**MRPL46 (Large ribosomal subunit protein mL46), Bos taurus**

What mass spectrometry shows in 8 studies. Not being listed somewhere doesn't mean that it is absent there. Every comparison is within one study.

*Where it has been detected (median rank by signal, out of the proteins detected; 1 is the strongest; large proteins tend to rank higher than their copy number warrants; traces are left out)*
- soft palate epithelial cells (Bos taurus with Foot-and-mouth disease virus) | rank 1200 of 2400 (1 study)
- kidney | rank 2000 of 5200 (1 study)
- myoblasts | rank 2100 of 4800 (1 study)
- blastocyst | rank 1500 of 2300 (1 study)
- MDBK cells (Bos taurus with Caprine alphaherpesvirus 1) | rank 1900 of 3100 (1 study)
- MDBK cells | rank 2000 of 3100 (1 study)
- granulosa cells | rank 2400 of 4100 (1 study)
- testis | rank 2800 of 4400 (1 study)

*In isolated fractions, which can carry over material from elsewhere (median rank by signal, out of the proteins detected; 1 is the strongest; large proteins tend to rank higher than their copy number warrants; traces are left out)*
- heart, mitochondria | rank 540 of 3500 (1 study)